## PLEOSDRAFT_160139 (IgA peptidase M64-domain-containing protein) in Pleurotus ostreatus [A0A067NPD5]

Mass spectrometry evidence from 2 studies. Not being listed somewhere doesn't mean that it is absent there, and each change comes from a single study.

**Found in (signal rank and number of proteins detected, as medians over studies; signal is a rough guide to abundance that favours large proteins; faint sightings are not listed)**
- cultured cells  #2000 of 3500 (2 studies, 1600 to 2500)

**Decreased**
- Pleurotus ostreatus mycelium grown in submerged culture; xylose only vs glucose only as carbon source: 2-fold (n=2)
- Pleurotus ostreatus mycelium grown in submerged culture; 70% glucose/30% xylose vs glucose only as carbon source: 1.5-fold (n=2)
- Pleurotus ostreatus mycelium grown in submerged culture; 30% glucose/70% xylose vs glucose only as carbon source: 1.7-fold (n=2)